== HATPase_c domain-containing protein (Ahy_A08g037662), Arachis hypogaea ==

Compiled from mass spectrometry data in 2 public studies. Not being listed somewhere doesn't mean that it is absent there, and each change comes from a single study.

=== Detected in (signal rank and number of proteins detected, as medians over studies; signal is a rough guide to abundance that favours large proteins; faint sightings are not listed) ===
• seed: no. 670 of 3100 (1 study)
• gynophore: no. 2000 of 5700 (1 study)

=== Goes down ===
• underground pegs (5 days in soil) vs aerial pegs [gynophores (pegs) of field-grown peanut cultivar Huayu 25]: 1.7x (n=3)